== Arabidopsis thaliana MDH1 Malate dehydrogenase 1, cytoplasmic [P93819] ==

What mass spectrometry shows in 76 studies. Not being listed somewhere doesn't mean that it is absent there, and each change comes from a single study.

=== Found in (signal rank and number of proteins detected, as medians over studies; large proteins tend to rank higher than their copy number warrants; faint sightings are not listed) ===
• root [no. 34 of 4800 (7 studies, 7 to 46)]
• whole plant [no. 45 of 4600 (5 studies, 14 to 160)]
• seedling [no. 53 of 3800 (19 studies, middle half 30 to 100)]
• leaf epidermis (Arabidopsis thaliana with Fusarium graminearum) [no. 56 of 3600 (1 study)]
• leaf epidermis [no. 61 of 3700 (1 study)]
• seedling (Arabidopsis thaliana with Actinacidiphila bryophytorum) [no. 66 of 2400 (1 study)]
• cultured cells [no. 81 of 3500 (3 studies, 63 to 170)]
• embryo [no. 60 of 1900 (1 study)]
• shoot [no. 92 of 4100 (6 studies, 46 to 120)]
• seedling (Arabidopsis thaliana with Actinacidiphila cocklensis) [no. 71 of 2400 (1 study)]
• dry seed [no. 79 of 2800 (1 study)]
• rosette [no. 85 of 2500 (5 studies, 58 to 130)]
• leaf [no. 92 of 2600 (14 studies, middle half 64 to 140)]
• seed [no. 88 of 1400 (3 studies, 83 to 90)]
• cell suspension culture [no. 200 of 4800 (1 study)]
• mature pollen [no. 660 of 3700 (1 study)]
• leaf trichomes [no. 420 of 940 (1 study)]

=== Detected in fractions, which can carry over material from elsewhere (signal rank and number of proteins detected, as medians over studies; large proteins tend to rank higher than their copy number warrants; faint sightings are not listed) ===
• hypocotyl, cytosol [no. 9 of 2900 (1 study)]
• leaf apoplast, apoplastic fluid (Arabidopsis thaliana with Albugo laibachii) [no. 41 of 2000 (1 study)]
• cotyledon, soluble fraction [no. 42 of 1800 (1 study)]
• leaf apoplast, apoplastic fluid [no. 43 of 1800 (1 study)]
• leaf, apoplastic fluid [no. 51 of 1300 (1 study)]
• leaf apoplast, apoplastic fluid (Arabidopsis thaliana with Albugo candida) [no. 72 of 2000 (1 study)]
• leaf, membranes [no. 92 of 2600 (1 study)]
• seedling, culture medium [no. 56 of 950 (2 studies, 37 to 76)]
• hypocotyl, membranes [no. 64 of 910 (1 study)]
• cell suspension culture, soluble fraction [no. 180 of 6000 (1 study)]
• leaf, Golgi apparatus [no. 110 of 730 (1 study)]
• seed, monosomes [no. 350 of 6300 (1 study)]
• leaf, cell wall [no. 240 of 2300 (1 study)]
• root, plasma membrane [no. 380 of 4800 (1 study)]
• leaf nuclei, nuclear extract [no. 240 of 1600 (1 study)]
• leaf, ammonium sulfate fraction [no. 230 of 1300 (1 study)]
• cultured cells, clathrin-coated vesicles [no. 370 of 3400 (1 study)]
• seed, polysomes [no. 580 of 5300 (1 study)]
• inflorescence, nuclei-enriched extract [no. 680 of 3200 (1 study)]

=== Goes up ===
• Cvi-0 vs Col-0, imbibed seeds, monosomal fraction [seeds of Arabidopsis thaliana accession Cvi-0 vs seeds of Arabidopsis thaliana accession Col-0]: 2-fold (n=3)

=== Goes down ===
• phosphate vs phosphate-starved [Arabidopsis thaliana suspension cell cultures]: 1.5-fold (n=4)

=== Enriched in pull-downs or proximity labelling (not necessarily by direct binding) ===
• TurboID-YFP-LTI6b pull-down vs untagged rhm1-1 background [streptavidin pull-downs from biotin-treated rhm1-1 mutant seedlings expressing TurboID-YFP-LTI6b vs streptavidin pull-downs from biotin-treated rhm1-1 mutant seedlings without TurboID construct]: 3.1-fold (n=3)

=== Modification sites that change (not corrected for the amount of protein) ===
• K105 ubiquitination (K-ε-GG) (P93819): dexamethasone (10 µM, 6 h, VND7 induction) vs mock, in VND7-VP16-GR line [10-day-old Arabidopsis thaliana seedlings]: 2-fold lower (n=4)